Rattus norvegicus Tmem242 – Transmembrane protein 242

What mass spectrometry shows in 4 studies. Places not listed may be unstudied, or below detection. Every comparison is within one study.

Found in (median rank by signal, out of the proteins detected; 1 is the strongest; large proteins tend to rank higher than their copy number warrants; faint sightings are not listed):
- heart left ventricle [#1900 of 2800 (1 study)]
- heart [#3200 of 5500 (2 studies, 1900 to 4400)]

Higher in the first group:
- 4 h after 13.5 min ischemia-reperfusion vs early time point, without preconditioning — left ventricular myocardium of adult male Sprague-Dawley rats — 1.4× (n=8)